## Caenorhabditis elegans CELE_T08H10.1 NADP-dependent oxidoreductase domain-containing protein

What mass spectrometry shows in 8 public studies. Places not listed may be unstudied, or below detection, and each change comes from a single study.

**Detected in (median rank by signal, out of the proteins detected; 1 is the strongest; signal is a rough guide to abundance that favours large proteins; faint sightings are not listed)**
dauer larva — no. 180 of 3100 (1 study)
larva — no. 230 of 3300 (1 study)
whole body — no. 300 of 5100 (3 studies, 280 to 460)
young adult — no. 470 of 3200 (2 studies, 410 to 530)
whole body (Caenorhabditis elegans with Salmonella enterica) — no. 200 of 320 (1 study)
germline — no. 350 of 720 (1 study)

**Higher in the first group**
daf-2(e1370) vs wild type, both at day 15 of adulthood — whole adult C. elegans worms — 1.7x (n=4)

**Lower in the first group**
day 5 vs day 1 of adulthood, wild type — whole adult C. elegans worms — 2.9x (n=4)
day 15 vs day 1 of adulthood, wild type — whole adult C. elegans worms — 3.6x (n=4)
ncl-1 RNAi vs control RNAi at adult day 2 — whole adult Caenorhabditis elegans worms fed E. coli HT115 — 1.6x (n=5)
adult day 12 vs adult day 2, both control RNAi — whole adult Caenorhabditis elegans worms fed E. coli HT115 — 2.1x (n=5)